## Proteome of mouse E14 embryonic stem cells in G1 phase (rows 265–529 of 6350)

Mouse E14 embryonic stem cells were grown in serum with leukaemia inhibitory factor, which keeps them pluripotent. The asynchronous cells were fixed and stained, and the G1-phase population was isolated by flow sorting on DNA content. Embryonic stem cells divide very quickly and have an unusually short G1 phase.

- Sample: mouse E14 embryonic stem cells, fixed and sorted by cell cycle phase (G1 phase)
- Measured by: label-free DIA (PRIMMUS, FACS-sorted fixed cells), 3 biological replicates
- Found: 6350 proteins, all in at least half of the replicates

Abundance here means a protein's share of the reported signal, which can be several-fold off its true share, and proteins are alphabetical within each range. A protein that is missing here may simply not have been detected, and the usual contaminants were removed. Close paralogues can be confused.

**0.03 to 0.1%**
Abce1 (ATP-binding cassette sub-family E member 1); Abcf2 (ATP-binding cassette sub-family F member 2); Acadm (Medium-chain specific acyl-CoA dehydrogenase, mitochondrial); Adh5 (Alcohol dehydrogenase class-3); Akap12 (A-kinase anchor protein 12); Aldh2 (Aldehyde dehydrogenase, mitochondrial); Anp32b (Acidic leucine-rich nuclear phosphoprotein 32 family member B); Arhgdia (Rho GDP-dissociation inhibitor 1); Arhgdib (Rho GDP-dissociation inhibitor 2); Asns (Asparagine synthetase [glutamine-hydrolyzing]); Ass1 (Argininosuccinate synthase); Atic (Bifunctional purine biosynthesis protein ATIC); Atp1a1 (Sodium/potassium-transporting ATPase subunit alpha-1); Atp1b1 (Sodium/potassium-transporting ATPase subunit beta-1); Atp2a2 (Sarcoplasmic/endoplasmic reticulum calcium ATPase 2); Atp5f1c (ATP synthase F(1) complex subunit gamma, mitochondrial); Atp5f1d (ATP synthase F(1) complex subunit delta, mitochondrial); Atp5me (ATP synthase F(0) complex subunit e, mitochondrial); Atp5mf (ATP synthase F(0) complex subunit f, mitochondrial); Atp9a (Probable phospholipid-transporting ATPase IIA); Banf1 (Barrier-to-autointegration factor).
Bub3 (Mitotic checkpoint protein BUB3); Bzw1 (eIF5-mimic protein 2); Cad (Multifunctional protein CAD); Cand1 (Cullin-associated NEDD8-dissociated protein 1); Cbx1 (Chromobox protein homolog 1); Cbx3 (Chromobox protein homolog 3); Chd4 (Chromodomain-helicase-DNA-binding protein 4); Cltc (Clathrin heavy chain 1); Cox4i1 (Cytochrome c oxidase subunit 4 isoform 1, mitochondrial); Cox5b (Cytochrome c oxidase subunit 5B, mitochondrial); Cox6c (Cytochrome c oxidase subunit 6C); Cs (Citrate synthase, mitochondrial); Cse1l (Exportin-2); Cyb5r3 (NADH-cytochrome b5 reductase 3); Cyc1 (Cytochrome c1, heme protein, mitochondrial); Dars1 (Aspartate--tRNA ligase, cytoplasmic); Ddb1 (DNA damage-binding protein 1); Ddx17 (Probable ATP-dependent RNA helicase DDX17); Dhx9 (ATP-dependent RNA helicase A); Dnmt3l (DNA (cytosine-5)-methyltransferase 3-like); Dstn (Destrin).
Edf1 (Endothelial differentiation-related factor 1); Eif1ax (Eukaryotic translation initiation factor 1A, X-chromosomal); Eif2a (Eukaryotic translation initiation factor 2A); Eif2s1 (Eukaryotic translation initiation factor 2 subunit 1); Eif2s3x (Eukaryotic translation initiation factor 2 subunit 3, X-linked); Eif3a (Eukaryotic translation initiation factor 3 subunit A); Eif3b (Eukaryotic translation initiation factor 3 subunit B); Eif3c (Eukaryotic translation initiation factor 3 subunit C); Eif3d (Eukaryotic translation initiation factor 3 subunit D); Eif3e (Eukaryotic translation initiation factor 3 subunit E); Eif3f (Eukaryotic translation initiation factor 3 subunit F); Eif3h (Eukaryotic translation initiation factor 3 subunit H); Eif3k (Eukaryotic translation initiation factor 3 subunit K); Eif3l (Eukaryotic translation initiation factor 3 subunit L); Eif4a3 (Eukaryotic initiation factor 4A-III); Eif4g1 (Eukaryotic translation initiation factor 4 gamma 1); Eif4h (Eukaryotic translation initiation factor 4H); Eif6 (Eukaryotic translation initiation factor 6); Elavl1 (ELAV-like protein 1); Elob (Elongin-B); Etf1 (Eukaryotic peptide chain release factor subunit 1).
Ewsr1 (RNA-binding protein EWS); Ezr (Ezrin); Fkbp1a (Peptidyl-prolyl cis-trans isomerase FKBP1A); Fubp1 (Far upstream element-binding protein 1); G3bp2 (Ras GTPase-activating protein-binding protein 2); Gart (Trifunctional purine biosynthetic protein adenosine-3); Gcna (Germ cell nuclear acidic protein); Gdi2 (Rab GDP dissociation inhibitor beta); Gemin5 (Gem-associated protein 5); Glud1 (Glutamate dehydrogenase 1, mitochondrial); Gnai2 (Guanine nucleotide-binding protein G(i) subunit alpha-2); Got2 (Aspartate aminotransferase, mitochondrial); H2bc14 (Histone H2B type 1-M); Hells (Lymphocyte-specific helicase); Hk2 (Hexokinase-2); Hnrnpa0 (Heterogeneous nuclear ribonucleoprotein A0); Hnrnpl (Heterogeneous nuclear ribonucleoprotein L); Ipo5 (Importin-5); Ipo7 (Importin-7); Kars1 (Lysine--tRNA ligase); Khdrbs1 (KH domain-containing, RNA-binding, signal transduction-associated protein 1).
Kpna2 (Importin subunit alpha-1); L1td1 (LINE-1 type transposase domain-containing protein 1); Lasp1 (LIM and SH3 domain protein 1); Ldhb (L-lactate dehydrogenase B chain); Lrrc59 (Leucine-rich repeat-containing protein 59); Magoh/Magohb (Protein mago nashi homolog); Matr3 (Matrin-3); Mcm2 (DNA replication licensing factor MCM2); Mcm4 (DNA replication licensing factor MCM4); Mcm6 (DNA replication licensing factor MCM6); Mcm7 (DNA replication licensing factor MCM7); Msh2 (DNA mismatch repair protein Msh2); Msh6 (DNA mismatch repair protein Msh6); Msn (Moesin); Mtco2 (Cytochrome c oxidase subunit 2); Nap1l4 (Nucleosome assembly protein 1-like 4); Ndufa4 (Cytochrome c oxidase subunit NDUFA4); Nedd4 (E3 ubiquitin-protein ligase NEDD4); Nme1 (Nucleoside diphosphate kinase A); Nmt1 (Glycylpeptide N-tetradecanoyltransferase 1); Nop16 (Nucleolar protein 16).
Nop2 (28S rRNA (cytosine-C(5))-methyltransferase); Nop56 (Nucleolar protein 56); Nsun2 (RNA cytosine C(5)-methyltransferase NSUN2); P4hb (Protein disulfide-isomerase); Parp1 (Poly [ADP-ribose] polymerase 1); Pdap1 (28 kDa heat- and acid-stable phosphoprotein); Pdha1 (Pyruvate dehydrogenase E1 component subunit alpha, somatic form, mitochondrial); Pdia6 (Protein disulfide-isomerase A6); Pfdn2 (Prefoldin subunit 2); Pgd (6-phosphogluconate dehydrogenase, decarboxylating); Plekhh1 (Pleckstrin homology domain-containing family H member 1); Ppp1r13b (Apoptosis-stimulating of p53 protein 1); Prdx2 (Peroxiredoxin-2); Prdx4 (Peroxiredoxin-4); Prmt1 (Protein arginine N-methyltransferase 1); Prpf19 (Pre-mRNA-processing factor 19); Psip1 (PC4 and SFRS1-interacting protein); Psma4 (Proteasome subunit alpha type-4); Psma6 (Proteasome subunit alpha type-6); Psmb6 (Proteasome subunit beta type-6); Psmb7 (Proteasome subunit beta type-7).
Psmc1 (26S proteasome regulatory subunit 4); Psmc3 (26S proteasome regulatory subunit 6A); Psmc4 (26S proteasome regulatory subunit 6B); Psmc5 (26S proteasome regulatory subunit 8); Psmc6 (26S proteasome regulatory subunit 10B); Psmd12 (26S proteasome non-ATPase regulatory subunit 12); Psmd13 (26S proteasome non-ATPase regulatory subunit 13); Psmd14 (26S proteasome non-ATPase regulatory subunit 14); Ptbp2 (Polypyrimidine tract-binding protein 2); Puf60 (Poly(U)-binding-splicing factor PUF60); Rab1a (Ras-related protein Rab-1A); Rab7a (Ras-related protein Rab-7a); Rac1 (Ras-related C3 botulinum toxin substrate 1); Rad23b (UV excision repair protein RAD23 homolog B); Raly (RNA-binding protein Raly); Rars1 (Arginine--tRNA ligase, cytoplasmic); Rbbp4 (Histone-binding protein RBBP4); Rbm3 (RNA-binding protein 3); Rbm39 (RNA-binding protein 39); Rbm8a (RNA-binding protein 8A); Rbmxl1 (RNA binding motif protein, X-linked-like-1).
Rcc1 (Regulator of chromosome condensation); Rpl30 (Large ribosomal subunit protein eL30); Rpl36a (Large ribosomal subunit protein eL42); Rpl39 (Large ribosomal subunit protein eL39); Rpn1 (Dolichyl-diphosphooligosaccharide--protein glycosyltransferase subunit 1); Rps27 (Small ribosomal subunit protein eS27); Ruvbl1 (RuvB-like 1); Ruvbl2 (RuvB-like 2); Safb (Scaffold attachment factor B1); Sarnp (SAP domain-containing ribonucleoprotein); Sf3b3 (Splicing factor 3B subunit 3); Shmt2 (Serine hydroxymethyltransferase, mitochondrial); Skp1 (S-phase kinase-associated protein 1); Slc25a3 (Solute carrier family 25 member 3); Snrpa1 (U2 small nuclear ribonucleoprotein A'); Snrpb2 (U2 small nuclear ribonucleoprotein B''); Snrpg (Small nuclear ribonucleoprotein G); Snu13 (NHP2-like protein 1); Srm (Spermidine synthase); Srrm2 (Serine/arginine repetitive matrix protein 2); Ssb (Lupus La protein homolog).
Stmn1 (Stathmin); Tmpo (Lamina-associated polypeptide 2, isoforms alpha/zeta); Tra2b (Transformer-2 protein homolog beta); Trap1 (Heat shock protein 75 kDa, mitochondrial); Tubb2a (Tubulin beta-2A chain); Tufm (Elongation factor Tu, mitochondrial); Txnl1 (Thioredoxin-like protein 1); U2af1 (Splicing factor U2AF 35 kDa subunit); Uba1 (Ubiquitin-like modifier-activating enzyme 1); Ube2d3 (Ubiquitin-conjugating enzyme E2 D3); Ube2n (Ubiquitin-conjugating enzyme E2 N); Ubxn1 (UBX domain-containing protein 1); Vapa (Vesicle-associated membrane protein-associated protein A); Vdac1 (Non-selective voltage-gated ion channel VDAC1); Vdac2 (Non-selective voltage-gated ion channel VDAC2); Vps4b (Vacuolar protein sorting-associated protein 4B); Xpnpep1 (Xaa-Pro aminopeptidase 1); Ywhah (14-3-3 protein eta); Ywhaq (14-3-3 protein theta).

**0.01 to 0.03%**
Acly (ATP-citrate synthase); Adss2 (Adenylosuccinate synthetase isozyme 2); Anp32a (Acidic leucine-rich nuclear phosphoprotein 32 family member A); Api5 (Apoptosis inhibitor 5); Arf5 (ADP-ribosylation factor 5); Arpc4 (Actin-related protein 2/3 complex subunit 4); Atp5pb (ATP synthase peripheral stalk subunit b, mitochondrial); Atp5po (ATP synthase peripheral stalk subunit OSCP, mitochondrial); Atxn2l (Ataxin-2-like protein); Cap1 (Adenylyl cyclase-associated protein 1); Capzb (F-actin-capping protein subunit beta); Cdv3 (Protein CDV3); Chchd2 (Coiled-coil-helix-coiled-coil-helix domain-containing protein 2); Coro1c (Coronin-1C); Csnk2b (Casein kinase II subunit beta); Ddx39a (ATP-dependent RNA helicase DDX39A); Dhx15 (ATP-dependent RNA helicase DHX15); Dnajc8 (DnaJ homolog subfamily C member 8); Dppa5a (Developmental pluripotency-associated protein 5A); Eif3j1/Eif3j2 (Eukaryotic translation initiation factor 3 subunit J-A); Eprs1 (Bifunctional glutamate/proline--tRNA ligase); Fam169a (Soluble lamin-associated protein of 75 kDa); Fasn (Fatty acid synthase); Fen1 (Flap endonuclease 1); Flna (Filamin-A); Get3 (ATPase GET3); Gmps (GMP synthase [glutamine-hydrolyzing]); Gpi (Glucose-6-phosphate isomerase); Gstp1 (Glutathione S-transferase P 1).
Hat1 (Histone acetyltransferase type B catalytic subunit); Hdac1 (Histone deacetylase 1); Hnrnph1 (Heterogeneous nuclear ribonucleoprotein H); Ilf2 (Interleukin enhancer-binding factor 2); Mapre1 (Microtubule-associated protein RP/EB family member 1); Mdh1 (Malate dehydrogenase, cytoplasmic); Mtatp8 (ATP synthase F(0) complex subunit 8); Nbeal2 (Neurobeachin-like protein 2); Nifk (MKI67 FHA domain-interacting nucleolar phosphoprotein); Nop58 (Nucleolar protein 58); Npepps (Puromycin-sensitive aminopeptidase); Npm3 (Nucleoplasmin-3); Nup93 (Nuclear pore complex protein Nup93); Pdhb (Pyruvate dehydrogenase E1 component subunit beta, mitochondrial); Pdia4 (Protein disulfide-isomerase A4); Pdlim1 (PDZ and LIM domain protein 1); Phf5a (PHD finger-like domain-containing protein 5A); Psma3 (Proteasome subunit alpha type-3); Psma7 (Proteasome subunit alpha type-7); Psmb2 (Proteasome subunit beta type-2); Psmb4 (Proteasome subunit beta type-4); Psmc2 (26S proteasome regulatory subunit 7); Psmd11 (26S proteasome non-ATPase regulatory subunit 11); Psmd2 (26S proteasome non-ATPase regulatory subunit 2); Psmd6 (26S proteasome non-ATPase regulatory subunit 6); Psmd8 (26S proteasome non-ATPase regulatory subunit 8); Psme3 (Proteasome activator complex subunit 3); Recql5 (ATP-dependent DNA helicase Q5); Rpl22l1 (Ribosomal protein eL22-like 1).
Sf3b2 (Splicing factor 3B subunit 2); Sf3b5 (Splicing factor 3B subunit 5); Slc3a2 (Amino acid transporter heavy chain SLC3A2); Smarca5 (SWI/SNF-related matrix-associated actin-dependent regulator of chromatin subfamily A member 5); Smc4 (Structural maintenance of chromosomes protein 4); Snd1 (Staphylococcal nuclease domain-containing protein 1); Snrnp200 (U5 small nuclear ribonucleoprotein 200 kDa helicase); Snrpd1 (Small nuclear ribonucleoprotein Sm D1); Srsf10 (Serine/arginine-rich splicing factor 10); Sumo1 (Small ubiquitin-related modifier 1); Tardbp (TAR DNA-binding protein 43); Tcea1 (Transcription elongation factor A protein 1); Tcof1 (Treacle protein); Trmt112 (Multifunctional methyltransferase subunit TRM112-like protein); U2af2 (Splicing factor U2AF 65 kDa subunit); Ube2v1 (Ubiquitin-conjugating enzyme E2 variant 1); Ubtf (Nucleolar transcription factor 1); Uqcrfs1 (Cytochrome b-c1 complex subunit Rieske, mitochondrial); Xpo1 (Exportin-1); Ywhab (14-3-3 protein beta/alpha).